Title: Proteome of roots from an aluminum-tolerant commercial maize hybrid under control conditions (1 to 215 of 2151)

Whole roots of an aluminum-tolerant commercial maize (Zea mays) hybrid were sampled from plants grown without aluminum. These plants were the untreated reference in a study comparing root proteomes after 72 hours of Al3+ stress. Soluble aluminum inhibits root elongation and nutrient uptake in acid soils, so root proteins involved in carbon metabolism, organic acid synthesis and stress defence are of particular interest.

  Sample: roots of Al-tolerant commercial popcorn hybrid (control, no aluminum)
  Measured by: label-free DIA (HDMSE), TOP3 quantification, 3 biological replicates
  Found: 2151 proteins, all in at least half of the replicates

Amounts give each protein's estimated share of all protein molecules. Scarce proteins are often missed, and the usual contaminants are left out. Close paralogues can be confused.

{"rank": 1, "gene": "LOC100282150", "description": "Adenosylhomocysteinase", "amount (ppm)": 6200}
{"rank": 2, "gene": "ENO1", "description": "Enolase 1", "amount (ppm)": 5700}
{"rank": 3, "gene": "ATPB", "description": "ATP synthase subunit beta, mitochondrial", "amount (ppm)": 5700}
{"rank": 4, "gene": "COMT", "description": "Caffeic acid 3-O-methyltransferase", "amount (ppm)": 5400}
{"rank": 5, "gene": "ZEAMMB73_Zm00001d017271", "description": "Adenosine kinase 2", "amount (ppm)": 5400}
{"rank": 6, "gene": "ZEAMMB73_Zm00001d032695", "description": "Malate dehydrogenase", "amount (ppm)": 5300}
{"rank": 7, "gene": "LOC542718", "description": "Glyceraldehyde-3-phosphate dehydrogenase", "amount (ppm)": 5100}
{"rank": 8, "gene": "GAPC3", "description": "Glyceraldehyde-3-phosphate dehydrogenase 3, cytosolic", "amount (ppm)": 4800}
{"rank": 9, "gene": "LOC100192117", "description": "Pathogenesis-related protein 10", "amount (ppm)": 4700}
{"rank": 10, "gene": "LOC100274579", "description": "Phosphoglycerate kinase", "amount (ppm)": 4700}
{"rank": 11, "gene": "BX9", "description": "DIMBOA UDP-glucosyltransferase BX9", "amount (ppm)": 4600}
{"rank": 12, "gene": "SH-1", "description": "Sucrose synthase 1", "amount (ppm)": 4200}
{"rank": 13, "gene": "LOC103634525", "description": "Pathogenesis-related protein 10", "amount (ppm)": 4100}
{"rank": 14, "gene": "FRK2", "description": "Fructokinase-2", "amount (ppm)": 4000}
{"rank": 15, "gene": "atp1-a2", "description": "ATP synthase subunit alpha", "amount (ppm)": 3900}
{"rank": 16, "gene": "LOC100273935", "description": "Germin-like protein", "amount (ppm)": 3800}
{"rank": 17, "gene": "LOC103627222", "description": "Peptidyl-prolyl cis-trans isomerase", "amount (ppm)": 3700}
{"rank": 18, "gene": "ZEAMMB73_Zm00001d043601", "description": "Malic enzyme", "amount (ppm)": 3700}
{"rank": 19, "gene": "SUS1", "description": "Sucrose synthase 2", "amount (ppm)": 3600}
{"rank": 20, "gene": "ZEAMMB73_Zm00001d007084", "description": "Histone H2B", "amount (ppm)": 3600}
{"rank": 21, "gene": "SBP1", "description": "Herbicide safener binding protein", "amount (ppm)": 3500}
{"rank": 22, "gene": "LOC103650526", "description": "Heat shock 70 kDa protein 3", "amount (ppm)": 3400}
{"rank": 23, "gene": "ZEAMMB73_Zm00001d031128", "description": "5-methyltetrahydropteroyltriglutamate--homocysteine methyltransferase 1", "amount (ppm)": 3400}
{"rank": 24, "gene": "ANT1", "description": "ADP,ATP carrier protein 1, mitochondrial", "amount (ppm)": 3400}
{"rank": 25, "gene": "ZEAMMB73_Zm00001d011086", "description": "Actin-7", "amount (ppm)": 3400}
{"rank": 26, "gene": "ZEAMMB73_Zm00001d046449", "description": "Elongation factor 1-alpha9", "amount (ppm)": 3400}
{"rank": 27, "gene": "LOC542438", "description": "Cysteine synthase", "amount (ppm)": 3400}
{"rank": 28, "gene": "LOC100283536", "description": "HXXXD-type acyl-transferase family protein", "amount (ppm)": 3200}
{"rank": 29, "gene": "ZEAMMB73_Zm00001d028998", "description": "Hydroxyproline-rich glycoprotein family protein", "amount (ppm)": 3200}
{"rank": 30, "gene": "ZEAMMB73_Zm00001d033850", "description": "Tubulin alpha chain", "amount (ppm)": 3100}
{"rank": 31, "gene": "FRK1", "description": "Fructokinase-1", "amount (ppm)": 3100}
{"rank": 32, "gene": "LOC100272913", "description": "Fructose-bisphosphate aldolase", "amount (ppm)": 3000}
{"rank": 33, "gene": "LOC541649", "description": "Eucaryotic initiation factor4", "amount (ppm)": 3000}
{"rank": 34, "gene": "UBF9", "description": "Ubiquitin-ribosomal protein eS31 fusion protein", "amount (ppm)": 3000}
{"rank": 35, "gene": "ZEAMMB73_Zm00001d002543", "description": "Histone H4", "amount (ppm)": 3000}
{"rank": 36, "gene": "LOC103639279", "description": "APx1-Cytosolic Ascorbate Peroxidase", "amount (ppm)": 2900}
{"rank": 37, "gene": "LOX", "description": "Lipoxygenase", "amount (ppm)": 2800}
{"rank": 38, "gene": "pdc3", "description": "Pyruvate decarboxylase", "amount (ppm)": 2800}
{"rank": 39, "gene": "ZEAMMB73_Zm00001d012675", "description": "Glutathione S-transferase 1", "amount (ppm)": 2800}
{"rank": 40, "gene": "adh1", "description": "Alcohol dehydrogenase 1", "amount (ppm)": 2700}
{"rank": 41, "gene": "LOC100282847", "description": "UDP-glucose 6-dehydrogenase", "amount (ppm)": 2700}
{"rank": 42, "gene": "RP-P0", "description": "Large ribosomal subunit protein uL10", "amount (ppm)": 2700}
{"rank": 43, "gene": "LOC100191390", "description": "Exoglucanase1", "amount (ppm)": 2700}
{"rank": 44, "gene": "P08440", "description": "Fructose-bisphosphate aldolase, cytoplasmic isozyme", "amount (ppm)": 2700}
{"rank": 45, "gene": "PRO4", "description": "Profilin-4", "amount (ppm)": 2700}
{"rank": 46, "gene": "ZEAMMB73_Zm00001d049409", "description": "Aconitase1", "amount (ppm)": 2700}
{"rank": 47, "gene": "LOC542464", "description": "Peroxidase", "amount (ppm)": 2600}
{"rank": 48, "gene": "LOC100279822", "description": "S-adenosylmethionine synthase", "amount (ppm)": 2600}
{"rank": 49, "gene": "ZEAMMB73_Zm00001d018454", "description": "Glutathione reductase cytosolic", "amount (ppm)": 2600}
{"rank": 50, "gene": "LOC101027258", "description": "60S ribosomal protein L3", "amount (ppm)": 2600}
{"rank": 51, "gene": "ZEAMMB73_Zm00001d039865", "description": "Triose phosphate isomerase4", "amount (ppm)": 2600}
{"rank": 52, "gene": "LOC100192461", "description": "Serine hydroxymethyltransferase", "amount (ppm)": 2600}
{"rank": 53, "gene": "ZEAMMB73_Zm00001d005315", "description": "Calcium-dependent lipid-binding (CaLB domain) family protein", "amount (ppm)": 2600}
{"rank": 54, "gene": "RPS8", "description": "Small ribosomal subunit protein eS8", "amount (ppm)": 2600}
{"rank": 55, "gene": "BAK6", "description": "Disease resistance protein BAK6", "amount (ppm)": 2500}
{"rank": 56, "gene": "LOC100285098", "description": "Elongation factor 2", "amount (ppm)": 2500}
{"rank": 57, "gene": "LOC100383654", "description": "Soluble epoxide hydrolase", "amount (ppm)": 2500}
{"rank": 58, "gene": "Q7SIC9", "description": "Transketolase, chloroplastic", "amount (ppm)": 2400}
{"rank": 59, "gene": "ZEAMMB73_Zm00001d034602", "description": "Methylenetetrahydrofolate reductase", "amount (ppm)": 2400}
{"rank": 60, "gene": "CPN60I", "description": "Chaperonin CPN60-1, mitochondrial", "amount (ppm)": 2400}
{"rank": 61, "gene": "LOC541714", "description": "5-methyltetrahydropteroyltriglutamate--homocysteine methyltransferase 1", "amount (ppm)": 2400}
{"rank": 62, "gene": "ZEAMMB73_Zm00001d052855", "description": "HSP protein", "amount (ppm)": 2400}
{"rank": 63, "gene": "LOC103653801", "description": "Adenosine kinase 2", "amount (ppm)": 2300}
{"rank": 64, "gene": "GAPC1", "description": "Glyceraldehyde-3-phosphate dehydrogenase 1, cytosolic", "amount (ppm)": 2300}
{"rank": 65, "gene": "LOC100279351", "description": "Peroxidase", "amount (ppm)": 2300}
{"rank": 66, "gene": "LOC100279549", "description": "UDP-glucose 6-dehydrogenase", "amount (ppm)": 2300}
{"rank": 67, "gene": "LOC100280585", "description": "Guanine nucleotide-binding protein beta subunit-like protein", "amount (ppm)": 2300}
{"rank": 68, "gene": "LOC541617", "description": "Mitochondrial phosphate carrier protein 3 mitochondrial", "amount (ppm)": 2300}
{"rank": 69, "gene": "LOC100285908", "description": "Opaque endosperm7", "amount (ppm)": 2200}
{"rank": 70, "gene": "P49087", "description": "V-type proton ATPase catalytic subunit A", "amount (ppm)": 2200}
{"rank": 71, "gene": "ENO2", "description": "Enolase 2", "amount (ppm)": 2100}
{"rank": 72, "gene": "ZEAMMB73_Zm00001d007753", "description": "Eukaryotic aspartyl protease family protein", "amount (ppm)": 2100}
{"rank": 73, "gene": "LOC100501585", "description": "Monodehydroascorbate reductase homolog1", "amount (ppm)": 2100}
{"rank": 74, "gene": "ZEAMMB73_Zm00001d042453", "description": "Aldolase1", "amount (ppm)": 2100}
{"rank": 75, "gene": "LOC100194034", "description": "Peroxidase", "amount (ppm)": 2100}
{"rank": 76, "gene": "ZEAMMB73_Zm00001d012575", "description": "Protein MICRORCHIDIA 6", "amount (ppm)": 2100}
{"rank": 77, "gene": "LOC542370", "description": "Catalase", "amount (ppm)": 2100}
{"rank": 78, "gene": "ZEAMMB73_Zm00001d033776", "description": "Vacuolar sorting protein 39", "amount (ppm)": 2100}
{"rank": 79, "gene": "LOC100286309", "description": "Elongation factor 1-alpha", "amount (ppm)": 2100}
{"rank": 80, "gene": "LOC109943525", "description": "Phenylalanine ammonia-lyase", "amount (ppm)": 2100}
{"rank": 81, "gene": "UPTG", "description": "Probable UDP-arabinopyranose mutase 1", "amount (ppm)": 2000}
{"rank": 82, "gene": "ZEAMMB73_Zm00001d015426", "description": "V-type proton ATPase catalytic subunit A", "amount (ppm)": 2000}
{"rank": 83, "gene": "LOC542525", "description": "Chitinase chem5", "amount (ppm)": 2000}
{"rank": 84, "gene": "LOC100191681", "description": "60S ribosomal protein L2", "amount (ppm)": 2000}
{"rank": 85, "gene": "LOC100283382", "description": "Peroxidase", "amount (ppm)": 2000}
{"rank": 86, "gene": "rps6-2", "description": "40S ribosomal protein S6", "amount (ppm)": 2000}
{"rank": 87, "gene": "ZEAMMB73_Zm00001d048102", "description": "Peptidase beta subunit", "amount (ppm)": 2000}
{"rank": 88, "gene": "LOC732806", "description": "Restorer of fertility2", "amount (ppm)": 1900}
{"rank": 89, "gene": "ZEAMMB73_Zm00001d023218", "description": "Putative clathrin heavy chain family protein", "amount (ppm)": 1900}
{"rank": 90, "gene": "LOC541699", "description": "6-phosphogluconate dehydrogenase, decarboxylating", "amount (ppm)": 1900}
{"rank": 91, "gene": "ZEAMMB73_Zm00001d003730", "description": "Histone H3.2", "amount (ppm)": 1900}
{"rank": 92, "gene": "LOC100275372", "description": "Hydroxyproline-rich glycoprotein family protein", "amount (ppm)": 1900}
{"rank": 93, "gene": "ZEAMMB73_Zm00001d040850", "description": "Shikimate biosynthesis protein aroDE", "amount (ppm)": 1900}
{"rank": 94, "gene": "LOC103645840", "description": "D-3-phosphoglycerate dehydrogenase", "amount (ppm)": 1900}
{"rank": 95, "gene": "ZEAMMB73_Zm00001d048021", "description": "Allene oxide synthase1", "amount (ppm)": 1900}
{"rank": 96, "gene": "CRT", "description": "Calreticulin", "amount (ppm)": 1900}
{"rank": 97, "gene": "ZEAMMB73_Zm00001d046336", "description": "Vacuolar proton pump2", "amount (ppm)": 1800}
{"rank": 98, "gene": "ARF1", "description": "ADP-ribosylation factor", "amount (ppm)": 1800}
{"rank": 99, "gene": "LOC103648195", "description": "NAD(P)-binding Rossmann-fold superfamily protein", "amount (ppm)": 1800}
{"rank": 100, "gene": "ZEAMMB73_Zm00001d031659", "description": "Pyruvate dehydrogenase E1 component subunit beta", "amount (ppm)": 1800}
{"rank": 101, "gene": "LOC100272932", "description": "Germin-like protein", "amount (ppm)": 1800}
{"rank": 102, "gene": "ZEAMMB73_Zm00001d001831", "description": "Pyruvate kinase", "amount (ppm)": 1800}
{"rank": 103, "gene": "Ppc1C", "description": "Phosphoenolpyruvate carboxylase", "amount (ppm)": 1800}
{"rank": 104, "gene": "LOC103647533", "description": "Heat shock protein 90-2", "amount (ppm)": 1800}
{"rank": 105, "gene": "GST4", "description": "Glutathione S-transferase 4", "amount (ppm)": 1800}
{"rank": 106, "gene": "PAL1", "description": "Phenylalanine/tyrosine ammonia-lyase", "amount (ppm)": 1800}
{"rank": 107, "gene": "GLU1", "description": "4-hydroxy-7-methoxy-3-oxo-3,4-dihydro-2H-1,4-benzoxazin-2-yl glucoside beta-D-glucosidase 1, chloroplastic", "amount (ppm)": 1800}
{"rank": 108, "gene": "LOC100191614", "description": "Pyruvate kinase", "amount (ppm)": 1800}
{"rank": 109, "gene": "LOC100282218", "description": "Ribosomal protein L15", "amount (ppm)": 1800}
{"rank": 110, "gene": "LOC100272926", "description": "Hydroxyproline-rich glycoprotein family protein", "amount (ppm)": 1700}
{"rank": 111, "gene": "ZEAMMB73_Zm00001d019054", "description": "Methylmalonate-semialdehyde dehydrogenase [acylating] mitochondrial", "amount (ppm)": 1700}
{"rank": 112, "gene": "LOC100282324", "description": "S-adenosylmethionine synthase", "amount (ppm)": 1700}
{"rank": 113, "gene": "LOC100284287", "description": "O-methyltransferase ZRP4", "amount (ppm)": 1700}
{"rank": 114, "gene": "LOC100382120", "description": "Monodehydroascorbate reductase 1 peroxisomal", "amount (ppm)": 1700}
{"rank": 115, "gene": "LOC541700", "description": "6-phosphogluconate dehydrogenase, decarboxylating", "amount (ppm)": 1700}
{"rank": 116, "gene": "LOC100282948", "description": "ATP-citrate synthase", "amount (ppm)": 1700}
{"rank": 117, "gene": "LOC100381923", "description": "Leucine aminopeptidase 2 chloroplastic", "amount (ppm)": 1700}
{"rank": 118, "gene": "LOC100282430", "description": "Ribosomal protein L19", "amount (ppm)": 1600}
{"rank": 119, "gene": "LOC100191846", "description": "UTP--glucose-1-phosphate uridylyltransferase", "amount (ppm)": 1600}
{"rank": 120, "gene": "ZEAMMB73_Zm00001d034807", "description": "Late embryogenesis abundant protein group 2", "amount (ppm)": 1600}
{"rank": 121, "gene": "LOC100382179", "description": "Aspartyl protease AED1", "amount (ppm)": 1600}
{"rank": 122, "gene": "LOC100304315", "description": "Aconitate hydratase", "amount (ppm)": 1600}
{"rank": 123, "gene": "ZEAMMB73_Zm00001d043382", "description": "Aspartate aminotransferase", "amount (ppm)": 1600}
{"rank": 124, "gene": "ZEAMMB73_Zm00001d012537", "description": "ADP-ribosylation factor A1F", "amount (ppm)": 1600}
{"rank": 125, "gene": "ZEAMMB73_Zm00001d021891", "description": "Tubulin alpha chain", "amount (ppm)": 1600}
{"rank": 126, "gene": "ZEAMMB73_Zm00001d043086", "description": "23-bisphosphoglycerate-independent phosphoglycerate mutase 1", "amount (ppm)": 1600}
{"rank": 127, "gene": "ZEAMMB73_Zm00001d039090", "description": "GTP-binding nuclear protein", "amount (ppm)": 1600}
{"rank": 128, "gene": "LOC100283469", "description": "3-hydroxyisobutyryl-CoA hydrolase 1", "amount (ppm)": 1600}
{"rank": 129, "gene": "K7UCH1", "description": "Putative TCP-1/cpn60 chaperonin family protein", "amount (ppm)": 1500}
{"rank": 130, "gene": "LOC103635086", "description": "ATP-citrate synthase beta chain protein 2", "amount (ppm)": 1500}
{"rank": 131, "gene": "ZEAMMB73_Zm00001d026458", "description": "Cysteine protease 1", "amount (ppm)": 1500}
{"rank": 132, "gene": "LOC100037765", "description": "Glucan endo-13-beta-glucosidase homolog1", "amount (ppm)": 1500}
{"rank": 133, "gene": "gln1-3", "description": "Glutamine synthetase", "amount (ppm)": 1500}
{"rank": 134, "gene": "LOC542360", "description": "Nucleoredoxin1", "amount (ppm)": 1500}
{"rank": 135, "gene": "ZEAMMB73_Zm00001d012770", "description": "Putative translation elongation factor family protein", "amount (ppm)": 1500}
{"rank": 136, "gene": "LOC100285053", "description": "Phenazine biosynthesis PhzC/PhzF protein", "amount (ppm)": 1500}
{"rank": 137, "gene": "LOC542720", "description": "Pathogenesis related protein5", "amount (ppm)": 1500}
{"rank": 138, "gene": "aos2", "description": "Cytochrome P450 CYP74A19", "amount (ppm)": 1500}
{"rank": 139, "gene": "LOC100192768", "description": "Soluble epoxide hydrolase", "amount (ppm)": 1500}
{"rank": 140, "gene": "LOC542505", "description": "Peroxidase", "amount (ppm)": 1500}
{"rank": 141, "gene": "ZEAMMB73_Zm00001d030725", "description": "Heat shock protein 70", "amount (ppm)": 1400}
{"rank": 142, "gene": "cox2", "description": "Cytochrome c oxidase subunit 2", "amount (ppm)": 1400}
{"rank": 143, "gene": "LOC542617", "description": "40S ribosomal protein S27", "amount (ppm)": 1400}
{"rank": 144, "gene": "LOC100193695", "description": "Ketol-acid reductoisomerase", "amount (ppm)": 1400}
{"rank": 145, "gene": "ZEAMMB73_Zm00001d040235", "description": "Cysteine synthase", "amount (ppm)": 1400}
{"rank": 146, "gene": "LOC103638381", "description": "Formate dehydrogenase, mitochondrial", "amount (ppm)": 1400}
{"rank": 147, "gene": "ZEAMMB73_Zm00001d037489", "description": "60S ribosomal protein L23a-1", "amount (ppm)": 1400}
{"rank": 148, "gene": "ZEAMMB73_Zm00001d009594", "description": "Aspartic proteinase A1", "amount (ppm)": 1400}
{"rank": 149, "gene": "ZEAMMB73_Zm00001d024952", "description": "Aconitate hydratase", "amount (ppm)": 1400}
{"rank": 150, "gene": "LOC542177", "description": "Pyruvate kinase", "amount (ppm)": 1400}
{"rank": 151, "gene": "ZEAMMB73_Zm00001d020401", "description": "Putative cinnamyl alcohol dehydrogenase 6", "amount (ppm)": 1400}
{"rank": 152, "gene": "ZEAMMB73_Zm00001d022277", "description": "TolB protein-related", "amount (ppm)": 1400}
{"rank": 153, "gene": "BIPE2", "description": "Luminal-binding protein 2", "amount (ppm)": 1400}
{"rank": 154, "gene": "ZEAMMB73_Zm00001d002339", "description": "40S ribosomal protein S11", "amount (ppm)": 1400}
{"rank": 155, "gene": "LOC100216714", "description": "Glycosyl hydrolase family 81 protein", "amount (ppm)": 1300}
{"rank": 156, "gene": "LOC100284817", "description": "Phosphoserine aminotransferase", "amount (ppm)": 1300}
{"rank": 157, "gene": "ZEAMMB73_Zm00001d044614", "description": "Clathrin heavy chain", "amount (ppm)": 1300}
{"rank": 158, "gene": "ZEAMMB73_Zm00001d023379", "description": "Pyruvate kinase", "amount (ppm)": 1300}
{"rank": 159, "gene": "LOC100191824", "description": "Cupredoxin superfamily protein", "amount (ppm)": 1300}
{"rank": 160, "gene": "GS1-5", "description": "Glutamine synthetase root isozyme 5", "amount (ppm)": 1300}
{"rank": 161, "gene": "ZEAMMB73_Zm00001d044683", "description": "Chalcone-flavonone isomerase family protein", "amount (ppm)": 1300}
{"rank": 162, "gene": "LOC100286357", "description": "60S ribosomal protein L27a-3", "amount (ppm)": 1300}
{"rank": 163, "gene": "ZEAMMB73_Zm00001d031332", "description": "Heat shock protein 90-2", "amount (ppm)": 1300}
{"rank": 164, "gene": "GDH1", "description": "Glutamate dehydrogenase", "amount (ppm)": 1300}
{"rank": 165, "gene": "LOC100282568", "description": "Adenine phosphoribosyltransferase 1 chloroplastic", "amount (ppm)": 1300}
{"rank": 166, "gene": "LOC100284247", "description": "Putative mitochondrial-processing peptidase subunit alpha-2 chloroplastic/mitochondrial", "amount (ppm)": 1300}
{"rank": 167, "gene": "LOC100274264", "description": "Malate dehydrogenase", "amount (ppm)": 1300}
{"rank": 168, "gene": "LOC100280981", "description": "Pathogenesis-related protein 10", "amount (ppm)": 1300}
{"rank": 169, "gene": "LOC100283735", "description": "Phosphotransferase", "amount (ppm)": 1300}
{"rank": 170, "gene": "PHI1", "description": "Glucose-6-phosphate isomerase, cytosolic", "amount (ppm)": 1300}
{"rank": 171, "gene": "ZEAMMB73_Zm00001d002690", "description": "Plasma membrane intrinsic protein1", "amount (ppm)": 1300}
{"rank": 172, "gene": "ZEAMMB73_Zm00001d044665", "description": "V-type proton ATPase subunit C", "amount (ppm)": 1300}
{"rank": 173, "gene": "LOC100284092", "description": "Actin-1", "amount (ppm)": 1300}
{"rank": 174, "gene": "LOC100216946", "description": "Guanine nucleotide-binding protein beta subunit-like protein", "amount (ppm)": 1300}
{"rank": 175, "gene": "ZEAMMB73_Zm00001d037873", "description": "Elongation factor 1-alpha", "amount (ppm)": 1300}
{"rank": 176, "gene": "ZEAMMB73_Zm00001d009638", "description": "Ketol-acid reductoisomerase", "amount (ppm)": 1300}
{"rank": 177, "gene": "LOC100192102", "description": "GDP-mannose 35-epimerase", "amount (ppm)": 1200}
{"rank": 178, "gene": "ZEAMMB73_Zm00001d040721", "description": "Dihydrolipoyl dehydrogenase", "amount (ppm)": 1200}
{"rank": 179, "gene": "ZEAMMB73_Zm00001d004687", "description": "O-methyltransferase ZRP4", "amount (ppm)": 1200}
{"rank": 180, "gene": "LOC100274472", "description": "Glutamate-oxaloacetate transaminase5", "amount (ppm)": 1200}
{"rank": 181, "gene": "LOC542369", "description": "Catalase", "amount (ppm)": 1200}
{"rank": 182, "gene": "ZEAMMB73_Zm00001d037603", "description": "60S ribosomal protein L18-3", "amount (ppm)": 1200}
{"rank": 183, "gene": "PIP1-2", "description": "Aquaporin PIP1-2", "amount (ppm)": 1200}
{"rank": 184, "gene": "ZEAMMB73_Zm00001d026490", "description": "Plasma membrane ATPase", "amount (ppm)": 1200}
{"rank": 185, "gene": "TUBB7", "description": "Tubulin beta-7 chain", "amount (ppm)": 1200}
{"rank": 186, "gene": "PEP4", "description": "Phosphoenolpyruvate carboxylase 2", "amount (ppm)": 1200}
{"rank": 187, "gene": "ZEAMMB73_Zm00001d039079", "description": "Isocitrate dehydrogenase2", "amount (ppm)": 1200}
{"rank": 188, "gene": "LOC100857032", "description": "Cold shock protein 2", "amount (ppm)": 1200}
{"rank": 189, "gene": "ZEAMMB73_Zm00001d042022", "description": "Peroxidase", "amount (ppm)": 1200}
{"rank": 190, "gene": "LOC100285201", "description": "Transaminase/ transferase, transferring nitrogenous groups", "amount (ppm)": 1200}
{"rank": 191, "gene": "ZEAMMB73_Zm00001d038374", "description": "60S ribosomal protein L36", "amount (ppm)": 1200}
{"rank": 192, "gene": "LOC100282970", "description": "Putative alcohol dehydrogenase superfamily protein", "amount (ppm)": 1200}
{"rank": 193, "gene": "LOC100382449", "description": "Aldehyde dehydrogenase", "amount (ppm)": 1200}
{"rank": 194, "gene": "LOC100285776", "description": "2-oxoglutarate (2OG) and Fe(II)-dependent oxygenase superfamily protein", "amount (ppm)": 1200}
{"rank": 195, "gene": "LOC100193705", "description": "Alanine aminotransferase 2 mitochondrial", "amount (ppm)": 1200}
{"rank": 196, "gene": "LOC542483", "description": "Pyruvate dehydrogenase E1 component subunit beta", "amount (ppm)": 1200}
{"rank": 197, "gene": "LOC100273404", "description": "Actin-7", "amount (ppm)": 1200}
{"rank": 198, "gene": "GLN6", "description": "Glutamine synthetase root isozyme 1", "amount (ppm)": 1200}
{"rank": 199, "gene": "LOC103633334", "description": "ARM repeat superfamily protein", "amount (ppm)": 1200}
{"rank": 200, "gene": "ZEAMMB73_Zm00001d036031", "description": "Serine/threonine-protein phosphatase 2A 65 kDa regulatory subunit A beta isoform", "amount (ppm)": 1200}
{"rank": 201, "gene": "LOC103650892", "description": "60S ribosomal protein L5-1 homolog a", "amount (ppm)": 1100}
{"rank": 202, "gene": "ZEAMMB73_Zm00001d014030", "description": "Malate dehydrogenase", "amount (ppm)": 1100}
{"rank": 203, "gene": "ZEAMMB73_Zm00001d036961", "description": "Putative ATPase, V1 complex, subunit B protein isoform 1", "amount (ppm)": 1100}
{"rank": 204, "gene": "ZEAMMB73_Zm00001d040509", "description": "Tubulin beta chain", "amount (ppm)": 1100}
{"rank": 205, "gene": "MMT1", "description": "Methionine S-methyltransferase", "amount (ppm)": 1100}
{"rank": 206, "gene": "CAD2", "description": "Cinnamyl alcohol dehydrogenase", "amount (ppm)": 1100}
{"rank": 207, "gene": "LOC100217251", "description": "40S ribosomal protein S15a", "amount (ppm)": 1100}
{"rank": 208, "gene": "LOC542364", "description": "Alcohol dehydrogenase 2", "amount (ppm)": 1100}
{"rank": 209, "gene": "ZEAMMB73_Zm00001d028630", "description": "Heat shock cognate 70 kDa protein 2", "amount (ppm)": 1100}
{"rank": 210, "gene": "ZEAMMB73_Zm00001d019563", "description": "Aquaporin PIP2-1", "amount (ppm)": 1100}
{"rank": 211, "gene": "ZEAMMB73_Zm00001d032789", "description": "Chaperonin2", "amount (ppm)": 1100}
{"rank": 212, "gene": "LOC100217220", "description": "Glycosyltransferase", "amount (ppm)": 1100}
{"rank": 213, "gene": "LOC542417", "description": "Tubulin beta chain", "amount (ppm)": 1100}
{"rank": 214, "gene": "ZEAMMB73_Zm00001d006760", "description": "Eukaryotic translation initiation factor 5A", "amount (ppm)": 1100}
{"rank": 215, "gene": "LOC100381530", "description": "T-complex protein 1 subunit delta", "amount (ppm)": 1100}

Adenosylhomocysteinase leads the list, followed by enolase, mitochondrial ATP synthase beta and caffeic acid O-methyltransferase of lignin biosynthesis, with the methyl-cycle enzyme adenosine kinase close behind. Central carbon metabolism is well represented by glycolytic enzymes, malate dehydrogenase, malic enzyme, aconitase and sucrose synthases. Defence-related proteins such as PR-10 and BX9 are also prominent.